**Metabolites identified in service tree (Cormus domestica) fruit during post-harvest ripening**

Service tree (Cormus domestica) is a wild fruit tree of the rose family traditionally grown around the Mediterranean. Its fruits are picked hard and left to ripen in a cool, dry, ventilated and dark place for at least two weeks before eating. Fruits from three trees in Campania, Italy, were sampled at harvest and after about two and four weeks of this storage, by which point they had turned fully brown. They were freeze-dried, extracted with ethanol and water, and analysed by liquid chromatography–tandem mass spectrometry in positive ion mode, with compounds named by matching fragment spectra to libraries.

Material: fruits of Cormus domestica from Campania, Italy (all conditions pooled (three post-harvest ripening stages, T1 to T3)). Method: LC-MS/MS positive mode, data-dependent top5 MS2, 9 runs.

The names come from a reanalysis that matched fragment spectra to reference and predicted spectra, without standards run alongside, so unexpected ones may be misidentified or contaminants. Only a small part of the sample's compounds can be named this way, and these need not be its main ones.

| compound | runs seen in |
| --- | --- |
| Pantothenic acid | 9/9 |
| Phenylalanine | 9/9 |
| Pyridoxine | 9/9 |
| Tetrahydroharman-3-carboxylic acid | 9/9 |
| Tryptophan | 9/9 |
| Chlorogenic acid | 6/9 |
| Citric acid | 6/9 |
| Noreugenin | 6/9 |
| Phloretin | 6/9 |
| Quinic acid | 6/9 |
| Sinapic acid | 5/9 |
| Choline | 3/9 |
| Spermidine | 3/9 |
| Adenosine | 2/9 |
| Glycerophosphocholine | 2/9 |
| Pipecolic acid | 2/9 |

Several phenolic compounds were identified, including chlorogenic acid (alongside quinic acid, one of its building blocks), sinapic acid and the dihydrochalcone phloretin, best known from apple. The list also holds primary metabolites such as the aromatic amino acids phenylalanine and tryptophan, citric acid and the B vitamins pantothenic acid and pyridoxine. Tetrahydroharman-3-carboxylic acid is a tetrahydro-β-carboline derived from tryptophan that has been reported in fruits and fruit products.